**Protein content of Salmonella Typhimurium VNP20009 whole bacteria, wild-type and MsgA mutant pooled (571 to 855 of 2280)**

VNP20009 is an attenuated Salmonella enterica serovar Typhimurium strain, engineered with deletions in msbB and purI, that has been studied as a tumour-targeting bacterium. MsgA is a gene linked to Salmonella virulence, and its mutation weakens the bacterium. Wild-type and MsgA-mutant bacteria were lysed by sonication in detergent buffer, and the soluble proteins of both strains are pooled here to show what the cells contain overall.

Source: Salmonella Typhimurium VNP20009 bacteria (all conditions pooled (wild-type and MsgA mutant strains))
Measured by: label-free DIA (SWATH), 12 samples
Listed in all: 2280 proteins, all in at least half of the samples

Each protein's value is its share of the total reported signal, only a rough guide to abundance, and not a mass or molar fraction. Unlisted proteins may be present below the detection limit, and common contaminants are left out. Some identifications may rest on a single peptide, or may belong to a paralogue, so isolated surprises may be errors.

| rank | gene | protein id | protein | amount (%) | found in |
| --- | --- | --- | --- | --- | --- |
| 571 | cmk | Q8ZQC4 | Cytidylate kinase | 0.029 | 12/12 |
| 572 | nrdB | P37427 | Ribonucleoside-diphosphate reductase 1 subunit beta | 0.028 | 12/12 |
| 573 | purU | Q8ZP42 | Formyltetrahydrofolate deformylase | 0.028 | 12/12 |
| 574 | STM2446 | Q7CQ27 | Iron-dependent peroxidase | 0.028 | 12/12 |
| 575 | cysQ | P26264 | 3'(2'),5'-bisphosphate nucleotidase CysQ | 0.028 | 12/12 |
| 576 | eco | Q8ZNH4 | Ecotin | 0.028 | 12/12 |
| 577 | suhB | P58537 | Nus factor SuhB | 0.028 | 12/12 |
| 578 | pdxJ | Q8ZN19 | Pyridoxine 5'-phosphate synthase | 0.028 | 12/12 |
| 579 | nlpD | P40827 | Murein hydrolase activator NlpD | 0.028 | 12/12 |
| 580 | ybhL | Q8ZQP9 | Permease | 0.028 | 12/12 |
| 581 | nanE2 | Q8ZLQ7 | Putative N-acetylmannosamine-6-phosphate 2-epimerase 2 | 0.028 | 12/12 |
| 582 | add | Q8ZPL9 | Adenosine deaminase | 0.028 | 12/12 |
| 583 | pyrE | P08870 | Orotate phosphoribosyltransferase | 0.027 | 12/12 |
| 584 | udg | Q04873 | UDP-glucose 6-dehydrogenase | 0.027 | 12/12 |
| 585 | yfcL | Q7CQ35 | Cytoplasmic protein | 0.027 | 12/12 |
| 586 | ybeD | P67537 | UPF0250 protein YbeD | 0.027 | 12/12 |
| 587 | yffB | Q8ZN76 | Glutaredoxin family protein | 0.027 | 12/12 |
| 588 | rhlB | P0A2P0 | ATP-dependent RNA helicase RhlB | 0.027 | 12/12 |
| 589 | yceH | Q7CQR2 | UPF0502 protein YceH | 0.027 | 12/12 |
| 590 | rfbK | P26405 | Phosphomannomutase | 0.027 | 12/12 |
| 591 | fnr | P0A2T8 | Fumarate and nitrate reduction regulatory protein | 0.027 | 12/12 |
| 592 | gldA | Q8ZKM9 | Glycerol dehydrogenase | 0.027 | 12/12 |
| 593 | osmC | Q7CQJ1 | Peroxiredoxin OsmC | 0.027 | 12/12 |
| 594 | dcd | P63905 | dCTP deaminase | 0.027 | 12/12 |
| 595 | apt | Q8ZRA2 | Adenine phosphoribosyltransferase | 0.027 | 12/12 |
| 596 | glmM | Q7CPP9 | Phosphoglucosamine mutase | 0.027 | 12/12 |
| 597 | yidC | Q8ZKY4 | Membrane protein insertase YidC | 0.027 | 12/12 |
| 598 | citE | Q8ZR11 | Citrate lyase subunit beta | 0.027 | 12/12 |
| 599 | nrdD | Q9L646 | Anaerobic ribonucleoside-triphosphate reductase | 0.027 | 12/12 |
| 600 | aroA | P07637 | 3-phosphoshikimate 1-carboxyvinyltransferase | 0.027 | 12/12 |
| 601 | menB | Q7CQ56 | 1,4-dihydroxy-2-naphthoyl-CoA synthase | 0.027 | 12/12 |
| 602 | yeiP | P64046 | Elongation factor P-like protein | 0.027 | 12/12 |
| 603 | ygiN | Q7CPS3 | Probable quinol monooxygenase YgiN | 0.026 | 12/12 |
| 604 | yggE | Q7CPU8 | Periplasmic immunogenic protein | 0.026 | 12/12 |
| 605 | mfd | Q8ZQ01 | Transcription-repair-coupling factor | 0.026 | 12/12 |
| 606 | yhiR | Q7CPJ1 | Ribosomal RNA large subunit methyltransferase J | 0.026 | 12/12 |
| 607 | yibL | Q7CPH9 | Cytoplasmic protein | 0.026 | 12/12 |
| 608 | pepP | Q8ZM72 | Xaa-Pro aminopeptidase | 0.026 | 12/12 |
| 609 | ubiE | P0A2K5 | Ubiquinone/menaquinone biosynthesis C-methyltransferase UbiE | 0.026 | 12/12 |
| 610 | rof | Q8ZRN4 | Modulator of Rho-dependent transcription termination | 0.026 | 12/12 |
| 611 | kdgR | Q8ZNZ7 | HTH-type transcriptional regulator KdgR | 0.026 | 12/12 |
| 612 | hscA | Q8ZN42 | Chaperone protein HscA | 0.026 | 12/12 |
| 613 | ytfP | Q7CP87 | Gamma-glutamylcyclotransferase family protein | 0.026 | 12/12 |
| 614 | phnA | Q7CPA4 | Protein YjdM | 0.026 | 12/12 |
| 615 | frdC | P67638 | Fumarate reductase subunit C | 0.026 | 12/12 |
| 616 | hpt | O33799 | Hypoxanthine phosphoribosyltransferase | 0.026 | 12/12 |
| 617 | bamE | Q7CPZ3 | Outer membrane protein assembly factor BamE | 0.026 | 12/12 |
| 618 | yidA | Q8ZKY8 | Sugar phosphatase YidA | 0.025 | 12/12 |
| 619 | fdx | Q7CQ13 | 2Fe-2S ferredoxin | 0.025 | 12/12 |
| 620 | serA | Q8ZM69 | D-3-phosphoglycerate dehydrogenase | 0.025 | 12/12 |
| 621 | lolA | Q8ZQD4 | Outer-membrane lipoprotein carrier protein | 0.025 | 12/12 |
| 622 | trmB | Q8ZM40 | tRNA (guanine-N(7)-)-methyltransferase | 0.025 | 12/12 |
| 623 | zntA | Q8ZLE5 | P-type Zn(2+) transporter | 0.025 | 12/12 |
| 624 | pduC | P37450 | Propanediol dehydratase large subunit | 0.025 | 12/12 |
| 625 | hslO | Q8ZLJ4 | 33 kDa chaperonin | 0.025 | 12/12 |
| 626 | ihfB | P64394 | Integration host factor subunit beta | 0.025 | 12/12 |
| 627 | fldA | Q8ZQX1 | Flavodoxin 1 | 0.025 | 12/12 |
| 628 | sodA | P43019 | Superoxide dismutase [Mn] | 0.025 | 12/12 |
| 629 | dmsA | Q8ZQD3 | Anaerobic dimethyl sulfoxide reductase, subunit A | 0.025 | 12/12 |
| 630 | emrR | Q7CPY9 | Transcriptional repressor MprA | 0.025 | 12/12 |
| 631 | pfkB | Q8ZPT5 | Phosphofructokinase | 0.025 | 12/12 |
| 632 | yggN | Q8ZM42 | Periplasmic protein | 0.025 | 12/12 |
| 633 | ybaB | P0A8B8 | Nucleoid-associated protein YbaB | 0.025 | 12/12 |
| 634 | yfiF | Q7CQ04 | tRNA/rRNA methyltransferase | 0.025 | 12/12 |
| 635 | pdxB | P60802 | Erythronate-4-phosphate dehydrogenase | 0.025 | 12/12 |
| 636 | cyoA | Q7CR26 | Ubiquinol oxidase subunit 2 | 0.024 | 12/12 |
| 637 | rcsF | Q7CR61 | Outer membrane lipoprotein RcsF | 0.024 | 12/12 |
| 638 | speA | P60659 | Biosynthetic arginine decarboxylase | 0.024 | 12/12 |
| 639 | phoN | P26976 | Non-specific acid phosphatase | 0.024 | 12/12 |
| 640 | ugpB | Q7CPK0 | sn-glycerol-3-phosphate-binding periplasmic protein UgpB | 0.024 | 12/12 |
| 641 | rluD | P65836 | Ribosomal large subunit pseudouridine synthase D | 0.024 | 12/12 |
| 642 | lsrF | Q8ZKQ0 | 3-hydroxy-5-phosphonooxypentane-2,4-dione thiolase | 0.024 | 12/12 |
| 643 | iscA | Q7CQ12 | Iron-binding protein IscA | 0.024 | 12/12 |
| 644 | hemY | Q8ZKV4 | Protein for a late step of protoheme IX synthesis | 0.024 | 12/12 |
| 645 | cbpA | P63263 | Curved DNA-binding protein | 0.024 | 12/12 |
| 646 | gcd | Q8ZRS1 | Glucose dehydrogenase | 0.024 | 12/12 |
| 647 | rob | Q8ZJU7 | Transcriptional regulator Rob | 0.024 | 12/12 |
| 648 | rdgC | P65973 | Recombination-associated protein RdgC | 0.024 | 12/12 |
| 649 | xthA | P0A1A9 | Exodeoxyribonuclease III | 0.024 | 12/12 |
| 650 | yhgF | Q8ZLJ1 | RNase R | 0.024 | 12/12 |
| 651 | dkgA | Q8ZM06 | Methylglyoxal reductase DkgA | 0.024 | 12/12 |
| 652 | mtlD | Q8ZL67 | Mannitol-1-phosphate 5-dehydrogenase | 0.024 | 12/12 |
| 653 | ygiC | Q7CPS0 | Glutathionylspermidine synthase | 0.024 | 12/12 |
| 654 | queA | Q8ZRD9 | S-adenosylmethionine:tRNA ribosyltransferase-isomerase | 0.024 | 12/12 |
| 655 | polA | Q9F173 | DNA polymerase I | 0.024 | 12/12 |
| 656 | yhdH | Q7CPM2 | Oxidoreductase | 0.024 | 12/12 |
| 657 | acrB | Q8ZRA7 | Efflux pump membrane transporter | 0.024 | 12/12 |
| 658 | orn | P65599 | Oligoribonuclease | 0.024 | 12/12 |
| 659 | STM4495 | Q8ZK12 | site-specific DNA-methyltransferase (adenine-specific) | 0.024 | 12/12 |
| 660 | tusE | Q7CQS8 | Sulfurtransferase TusE | 0.023 | 12/12 |
| 661 | ubiF | Q8ZQY2 | Monooxygenase | 0.023 | 12/12 |
| 662 | rph | P0A2C3 | Ribonuclease PH | 0.023 | 12/12 |
| 663 | celC | Q8ZPU3 | PTS system N,N'-diacetylchitobiose-specific EIIA component | 0.023 | 12/12 |
| 664 | ycaO | Q8ZQC7 | Cytoplasmic protein | 0.023 | 12/12 |
| 665 | pmbA | Q7CP84 | Metalloprotease PmbA | 0.023 | 12/12 |
| 666 | STM2314 | Q8ZNE6 | Chemotaxis signal transduction protein | 0.023 | 12/12 |
| 667 | basR | P36556 | Transcriptional regulatory protein BasR | 0.023 | 12/12 |
| 668 | asrA | P26474 | Anaerobic sulfite reductase subunit A | 0.023 | 12/12 |
| 669 | wecC | Q9L6R4 | UDP-N-acetyl-D-mannosamine dehydrogenase | 0.023 | 12/12 |
| 670 | tmk | P65246 | Thymidylate kinase | 0.023 | 12/12 |
| 671 | slyX | Q8ZLL5 | Protein SlyX | 0.023 | 12/12 |
| 672 | emrA | Q8ZMK9 | Multidrug resistance secretion protein | 0.023 | 12/12 |
| 673 | mscL | P0A1X8 | Large-conductance mechanosensitive channel | 0.023 | 12/12 |
| 674 | dmsB | Q7CQU3 | Anaerobic dimethyl sulfoxide reductase, subunit B | 0.023 | 12/12 |
| 675 | fumC | Q8ZPL7 | Fumarate hydratase class II | 0.023 | 12/12 |
| 676 | sodC1 | P0CW86 | Superoxide dismutase [Cu-Zn] 1 | 0.023 | 12/12 |
| 677 | citD1 | Q7CQZ6 | Citrate lyase acyl carrier protein 1 | 0.023 | 12/12 |
| 678 | pduB | P37449 | Bacterial microcompartment shell protein PduB | 0.023 | 12/12 |
| 679 | rluC | Q8ZQ16 | Ribosomal large subunit pseudouridine synthase C | 0.022 | 12/12 |
| 680 | ybbN | Q8ZR92 | Thioredoxin protein | 0.022 | 12/12 |
| 681 | fadR | Q8ZP15 | Fatty acid metabolism regulator protein | 0.022 | 12/12 |
| 682 | rpmF | P0A7N6 | Large ribosomal subunit protein bL32 | 0.022 | 12/12 |
| 683 | yegQ | Q7CQ98 | tRNA hydroxylation protein P | 0.022 | 12/12 |
| 684 | rpoN | P26979 | RNA polymerase sigma-54 factor | 0.022 | 12/12 |
| 685 | hemG | Q9L6L1 | Protoporphyrinogen IX dehydrogenase [quinone] | 0.022 | 12/12 |
| 686 | ddlA | P0A1F0 | D-alanine--D-alanine ligase A | 0.022 | 12/12 |
| 687 | acs | Q8ZKF6 | Acetyl-coenzyme A synthetase | 0.022 | 12/12 |
| 688 | yaaA | Q8ZS17 | UPF0246 protein YaaA | 0.022 | 12/12 |
| 689 | sthA | P66008 | Soluble pyridine nucleotide transhydrogenase | 0.022 | 12/12 |
| 690 | nfuA | Q8ZLI7 | Fe/S biogenesis protein NfuA | 0.022 | 12/12 |
| 691 | thyA | Q8ZMA9 | Thymidylate synthase | 0.022 | 12/12 |
| 692 | era | Q56057 | GTPase Era | 0.022 | 12/12 |
| 693 | yrbA | Q7CPP5 | Acid stress protein IbaG | 0.022 | 12/12 |
| 694 | STM1627 | Q8ZPA8 | S-(hydroxymethyl)glutathione dehydrogenase | 0.022 | 12/12 |
| 695 | narI | Q8ZP40 | nitrate reductase (quinone) | 0.022 | 12/12 |
| 696 | mglB | P23905 | D-galactose/methyl-galactoside binding periplasmic protein MglB | 0.022 | 12/12 |
| 697 | purC | P65889 | Phosphoribosylaminoimidazole-succinocarboxamide synthase | 0.022 | 12/12 |
| 698 | dolP | Q7CPQ6 | Outer membrane lipoprotein DolP | 0.022 | 12/12 |
| 699 | yggX | P67617 | Probable Fe(2+)-trafficking protein | 0.022 | 12/12 |
| 700 | ibpA | Q7CPF1 | Small heat shock protein IbpA | 0.022 | 12/12 |
| 701 | obg | Q8ZLS5 | GTPase Obg | 0.022 | 12/12 |
| 702 | dppA | Q8ZLA9 | Dipeptide transport protein | 0.022 | 12/12 |
| 703 | ycdY | Q7CQR8 | Oxidoreductase component | 0.021 | 12/12 |
| 704 | zapA | Q7CPU9 | Cell division protein ZapA | 0.021 | 12/12 |
| 705 | yciO | Q7CQG1 | Uncharacterized protein YciO | 0.021 | 12/12 |
| 706 | damX | Q8ZLK3 | Cell division protein DamX | 0.021 | 12/12 |
| 707 | rlmN | Q8ZN52 | Dual-specificity RNA methyltransferase RlmN | 0.021 | 12/12 |
| 708 | tktB | Q8ZN82 | Transketolase | 0.021 | 12/12 |
| 709 | seqA | Q7CQY1 | Negative modulator of initiation of replication | 0.021 | 12/12 |
| 710 | dnaN | P26464 | Beta sliding clamp | 0.021 | 12/12 |
| 711 | yncB | Q8ZPD4 | NADP-dependent oxidoreductase | 0.021 | 12/12 |
| 712 | yhhX | Q8ZLG2 | Oxidoreductase | 0.021 | 12/12 |
| 713 | fdhE | Q8ZKT0 | Protein FdhE | 0.021 | 12/12 |
| 714 | malK | P19566 | Maltose/maltodextrin import ATP-binding protein MalK | 0.021 | 12/12 |
| 715 | fmt | Q8ZLM6 | Methionyl-tRNA formyltransferase | 0.021 | 12/12 |
| 716 | spy | Q8ZPU7 | Periplasmic chaperone Spy | 0.021 | 12/12 |
| 717 | lgt | P60959 | Phosphatidylglycerol--prolipoprotein diacylglyceryl transferase | 0.021 | 12/12 |
| 718 | dld | Q8ZNM7 | Quinone-dependent D-lactate dehydrogenase | 0.021 | 12/12 |
| 719 | minC | P65359 | Septum site-determining protein MinC | 0.021 | 12/12 |
| 720 | STM4519 | Q8ZJZ3 | NAD-dependent aldehyde dehydrogenase | 0.02 | 12/12 |
| 721 | panC | Q8ZRR1 | Pantothenate synthetase | 0.02 | 12/12 |
| 722 | crl | Q7CR52 | Sigma factor-binding protein Crl | 0.02 | 12/12 |
| 723 | ydgJ | Q8ZPM0 | Oxidoreductase | 0.02 | 12/12 |
| 724 | frsA | P37722 | Esterase FrsA | 0.02 | 12/12 |
| 725 | yrbC | Q7CPP3 | Intermembrane phospholipid transport system binding protein MlaC | 0.02 | 12/12 |
| 726 | ppiC | P0A265 | Peptidyl-prolyl cis-trans isomerase C | 0.02 | 12/12 |
| 727 | selB | Q8ZL70 | Selenocysteine-specific elongation factor | 0.02 | 12/12 |
| 728 | yceF | P58627 | 7-methyl-GTP pyrophosphatase | 0.02 | 12/12 |
| 729 | pyrD | P25468 | Dihydroorotate dehydrogenase (quinone) | 0.02 | 12/12 |
| 730 | mukE | Q8ZQB6 | Chromosome partition protein MukE | 0.02 | 12/12 |
| 731 | ycfH | Q8ZQ11 | Metal-dependent hydrolase | 0.02 | 12/12 |
| 732 | yceB | P40822 | Uncharacterized lipoprotein YceB | 0.02 | 12/12 |
| 733 | folE | P64209 | GTP cyclohydrolase 1 | 0.02 | 12/12 |
| 734 | topA | P0A2I1 | DNA topoisomerase 1 | 0.02 | 12/12 |
| 735 | ycbL | Q8ZQB3 | Metallo-beta-lactamase | 0.02 | 12/12 |
| 736 | yhbN | Q8ZLR9 | Lipopolysaccharide export system protein LptA | 0.02 | 12/12 |
| 737 | msbA | P63359 | ATP-dependent lipid A-core flippase | 0.02 | 12/12 |
| 738 | hemC | P0A1Q8 | Porphobilinogen deaminase | 0.02 | 12/12 |
| 739 | cbiF | P0A2G9 | Cobalt-precorrin-4 C(11)-methyltransferase | 0.02 | 12/12 |
| 740 | cheZ | P07800 | Protein phosphatase CheZ | 0.02 | 12/12 |
| 741 | iadA | Q8ZJZ8 | Isoaspartyl dipeptidase | 0.02 | 12/12 |
| 742 | glk | Q93IM5 | Glucokinase | 0.02 | 12/12 |
| 743 | yiaF | Q7CPI4 | Outer membrane lipoprotein | 0.02 | 12/12 |
| 744 | ghrB | Q8ZLA1 | Glyoxylate/hydroxypyruvate reductase B | 0.02 | 12/12 |
| 745 | ptsN | Q7CPN8 | Nitrogen regulatory protein | 0.02 | 12/12 |
| 746 | glpX | Q8ZKP4 | Fructose-1,6-bisphosphatase | 0.02 | 12/12 |
| 747 | ybgI | P67270 | GTP cyclohydrolase 1 type 2 homolog | 0.02 | 12/12 |
| 748 | proB | P65792 | Glutamate 5-kinase | 0.02 | 12/12 |
| 749 | pcnB | Q8ZRQ8 | Poly(A) polymerase I | 0.02 | 12/12 |
| 750 | basS | P36557 | Sensor protein BasS | 0.02 | 12/12 |
| 751 | celA | Q7CQP2 | PTS system N,N'-diacetylchitobiose-specific EIIB component | 0.019 | 12/12 |
| 752 | apaG | Q56017 | Protein ApaG | 0.019 | 12/12 |
| 753 | yacL | Q8ZRS6 | UPF0231 protein YacL | 0.019 | 12/12 |
| 754 | narW | Q8ZPD9 | Nitrate reductase molybdenum cofactor assembly chaperone NarJ | 0.019 | 8/12 |
| 755 | cheA | P09384 | Chemotaxis protein CheA | 0.019 | 12/12 |
| 756 | uxaC | Q8ZM23 | Uronate isomerase | 0.019 | 12/12 |
| 757 | argG | Q8ZLT0 | Argininosuccinate synthase | 0.019 | 12/12 |
| 758 | ybhB | Q8ZQQ8 | Phospholipid-binding protein | 0.019 | 12/12 |
| 759 | aroG | Q8ZQT2 | Phospho-2-dehydro-3-deoxyheptonate aldolase | 0.019 | 12/12 |
| 760 | STM1873 | Q8ZNX3 | Periplasmic or exported protein | 0.019 | 12/12 |
| 761 | STM3358 | Q8ZLP7 | GntR family regulatory protein | 0.019 | 12/12 |
| 762 | ymdB | P67341 | O-acetyl-ADP-ribose deacetylase | 0.019 | 12/12 |
| 763 | oxyR | Q7CPB9 | Morphology and auto-aggregation control protein | 0.019 | 12/12 |
| 764 | rluB | Q8ZP51 | Ribosomal large subunit pseudouridine synthase B | 0.019 | 12/12 |
| 765 | pflA | Q8ZQD0 | Pyruvate formate-lyase-activating enzyme | 0.019 | 12/12 |
| 766 | yfdZ | Q8ZNA2 | Aminotransferase | 0.019 | 12/12 |
| 767 | gabT | Q8ZMM1 | 5-aminovalerate transaminase | 0.019 | 12/12 |
| 768 | dtd | P58533 | D-aminoacyl-tRNA deacylase | 0.019 | 12/12 |
| 769 | yjiA | Q8ZJY6 | Cobalamin synthesis protein | 0.019 | 12/12 |
| 770 | nanE1 | P60631 | Putative N-acetylmannosamine-6-phosphate 2-epimerase 1 | 0.019 | 12/12 |
| 771 | eutQ | Q9ZFV5 | Acetate kinase EutQ | 0.019 | 12/12 |
| 772 | STM1540 | Q8ZPG8 | Hydrolase | 0.019 | 12/12 |
| 773 | glgC | P05415 | Glucose-1-phosphate adenylyltransferase | 0.019 | 12/12 |
| 774 | garD | Q8ZLV7 | Galactarate dehydratase (L-threo-forming) | 0.019 | 12/12 |
| 775 | tyrR | P0A2D7 | HTH-type transcriptional regulatory protein TyrR | 0.019 | 12/12 |
| 776 | wecG | P37457 | UDP-N-acetyl-D-mannosaminuronic acid transferase | 0.018 | 12/12 |
| 777 | gntK | Q7CPK4 | Gluconokinase | 0.018 | 12/12 |
| 778 | yggS | Q8ZM47 | Pyridoxal phosphate homeostasis protein | 0.018 | 12/12 |
| 779 | galT | P22714 | Galactose-1-phosphate uridylyltransferase | 0.018 | 12/12 |
| 780 | yajD | P0A1S8 | Putative HNH nuclease YajD | 0.018 | 12/12 |
| 781 | aphA | P58683 | Class B acid phosphatase | 0.018 | 12/12 |
| 782 | proX | Q8ZML1 | Glycine betaine/proline betaine-binding periplasmic protein | 0.018 | 12/12 |
| 783 | yihI | P0A2N8 | Der GTPase-activating protein YihI | 0.018 | 12/12 |
| 784 | argE | Q8ZKL9 | Acetylornithine deacetylase | 0.018 | 12/12 |
| 785 | murF | Q8ZRU6 | UDP-N-acetylmuramoyl-tripeptide--D-alanyl-D-alanine ligase | 0.018 | 12/12 |
| 786 | rsmH | Q8ZRU8 | Ribosomal RNA small subunit methyltransferase H | 0.018 | 12/12 |
| 787 | cysE | P29847 | Serine acetyltransferase | 0.018 | 12/12 |
| 788 | ilvC | P05989 | Ketol-acid reductoisomerase (NADP(+)) | 0.018 | 12/12 |
| 789 | pdxH | Q8ZPM9 | Pyridoxine/pyridoxamine 5'-phosphate oxidase | 0.018 | 12/12 |
| 790 | qor | P40783 | Quinone oxidoreductase | 0.018 | 12/12 |
| 791 | asnB | Q8ZQY0 | asparagine synthase (glutamine-hydrolyzing) | 0.018 | 12/12 |
| 792 | yjeI | Q7CPA0 | Outer membrane lipoprotein | 0.018 | 12/12 |
| 793 | ispB | Q7CPP6 | Octaprenyl diphosphate synthase | 0.018 | 12/12 |
| 794 | mdoH | Q8ZQ26 | Glucans biosynthesis glucosyltransferase H | 0.018 | 12/12 |
| 795 | mppA | Q8ZP68 | Periplasmic murein tripeptide transport protein | 0.018 | 12/12 |
| 796 | uvrB | Q8ZQQ4 | UvrABC system protein B | 0.018 | 12/12 |
| 797 | msrB | P65449 | Peptide methionine sulfoxide reductase MsrB | 0.018 | 12/12 |
| 798 | manC | P26340 | Mannose-1-phosphate guanylyltransferase ManC | 0.018 | 12/12 |
| 799 | cmoA | Q7CQC4 | Carboxy-S-adenosyl-L-methionine synthase | 0.018 | 12/12 |
| 800 | pheA | Q8ZMW7 | Bifunctional chorismate mutase/prephenate dehydratase | 0.018 | 12/12 |
| 801 | gor | Q8ZLD4 | Glutathione reductase | 0.018 | 12/12 |
| 802 | yajO | Q8ZRD2 | Oxidoreductase / K + channel protein | 0.018 | 12/12 |
| 803 | cbiL | Q05593 | Cobalt-precorrin-2 C(20)-methyltransferase | 0.018 | 12/12 |
| 804 | gpsA | P0A1P2 | Glycerol-3-phosphate dehydrogenase [NAD(P)+] | 0.018 | 12/12 |
| 805 | mtlA | Q7CPI1 | PTS system mannitol-specific EIICBA component | 0.018 | 12/12 |
| 806 | yhfA | Q8ZLK9 | Inner membrane protein | 0.018 | 12/12 |
| 807 | STM2343 | Q7CQ44 | Cytoplasmic protein | 0.018 | 12/12 |
| 808 | secG | Q7CPQ0 | Protein-export membrane protein SecG | 0.018 | 12/12 |
| 809 | yejL | Q7CQ70 | UPF0352 protein YejL | 0.018 | 12/12 |
| 810 | yqjI | Q8ZLY0 | Transcriptional regulator | 0.018 | 12/12 |
| 811 | purR | O68446 | HTH-type transcriptional repressor PurR | 0.018 | 12/12 |
| 812 | tldD | Q7CPM5 | Suppresses inhibitory activity of CsrA | 0.018 | 12/12 |
| 813 | deaD | Q8ZLT4 | ATP-dependent RNA helicase DeaD | 0.018 | 12/12 |
| 814 | mnmA | Q8ZPZ4 | tRNA-specific 2-thiouridylase MnmA | 0.017 | 12/12 |
| 815 | bioD2 | Q8ZPK6 | ATP-dependent dethiobiotin synthetase BioD 2 | 0.017 | 12/12 |
| 816 | corC | P0A2L3 | Magnesium and cobalt efflux protein CorC | 0.017 | 12/12 |
| 817 | hypD | Q8ZMI6 | Hydrogenase maturation factor | 0.017 | 12/12 |
| 818 | cdd | Q8ZNM0 | Cytidine deaminase | 0.017 | 12/12 |
| 819 | lexA | P0A273 | LexA repressor | 0.017 | 12/12 |
| 820 | pdxA2 | P58718 | D-threonate 4-phosphate dehydrogenase | 0.017 | 12/12 |
| 821 | cptA | Q7CPC0 | Phosphoethanolamine transferase CptA | 0.017 | 12/12 |
| 822 | murE | Q8ZRU7 | UDP-N-acetylmuramoyl-L-alanyl-D-glutamate--2,6-diaminopimelate ligase | 0.017 | 12/12 |
| 823 | der | Q9XCI8 | GTPase Der | 0.017 | 12/12 |
| 824 | folD | P58688 | Bifunctional protein FolD | 0.017 | 12/12 |
| 825 | rlmE | Q8ZLS7 | Ribosomal RNA large subunit methyltransferase E | 0.017 | 12/12 |
| 826 | cobB | P0A2F2 | NAD-dependent protein deacylase | 0.017 | 12/12 |
| 827 | glgA | P05416 | Glycogen synthase | 0.017 | 12/12 |
| 828 | yniC | Q8ZPT7 | Hexitol phosphatase B | 0.017 | 12/12 |
| 829 | yfbT | Q8ZND8 | Phosphatase | 0.017 | 12/12 |
| 830 | csrA | P69917 | Translational regulator CsrA | 0.017 | 12/12 |
| 831 | relA | Q8ZME2 | GTP pyrophosphokinase | 0.017 | 12/12 |
| 832 | engB | P64068 | Probable GTP-binding protein EngB | 0.017 | 12/12 |
| 833 | STM1558 | Q8ZPF2 | Glycosyl hydrolase | 0.017 | 12/12 |
| 834 | lpxB | Q8ZRN9 | Lipid-A-disaccharide synthase | 0.017 | 12/12 |
| 835 | nagK | Q8ZPZ9 | N-acetyl-D-glucosamine kinase | 0.017 | 12/12 |
| 836 | selD | Q8ZPV5 | Selenide, water dikinase | 0.017 | 12/12 |
| 837 | yeaK | Q8ZPW5 | Cytoplasmic protein | 0.017 | 12/12 |
| 838 | yjbJ | Q7CPB2 | UPF0337 protein YjbJ | 0.017 | 12/12 |
| 839 | aroE | Q8ZLN1 | Shikimate dehydrogenase (NADP(+)) | 0.016 | 12/12 |
| 840 | coaA | Q9L9K3 | Pantothenate kinase | 0.016 | 12/12 |
| 841 | tsr | Q8ZJY4 | Methyl-accepting chemotaxis protein I | 0.016 | 12/12 |
| 842 | dsdA | Q8ZL08 | D-serine dehydratase | 0.016 | 12/12 |
| 843 | gmhB | Q8ZRM8 | D-glycero-beta-D-manno-heptose-1,7-bisphosphate 7-phosphatase | 0.016 | 12/12 |
| 844 | tehB | Q8ZPC3 | Methyltransferase | 0.016 | 12/12 |
| 845 | bglA | Q8ZM78 | 6-phospho-beta-glucosidase A | 0.016 | 12/12 |
| 846 | dnaA | P35891 | Chromosomal replication initiator protein DnaA | 0.016 | 12/12 |
| 847 | plsC | P0A257 | 1-acyl-sn-glycerol-3-phosphate acyltransferase | 0.016 | 12/12 |
| 848 | yjdC | Q8ZKC4 | MerR family bacterial regulatory protein | 0.016 | 12/12 |
| 849 | STM3461 | Q7CPL0 | Cytoplasmic protein | 0.016 | 12/12 |
| 850 | galM | Q8ZQS1 | Aldose 1-epimerase | 0.016 | 12/12 |
| 851 | rfbI | P26395 | Protein RfbI | 0.016 | 12/12 |
| 852 | STM4503 | Q8ZK05 | Inner membrane protein | 0.016 | 12/12 |
| 853 | clpA | Q8ZQE3 | ATP-dependent Clp protease ATP-binding subunit ClpA | 0.016 | 9/12 |
| 854 | yrfE | Q7CPK7 | NTP pyrophosphohydrolase | 0.016 | 12/12 |
| 855 | wecE | Q9L6R0 | dTDP-4-amino-4,6-dideoxygalactose transaminase | 0.016 | 12/12 |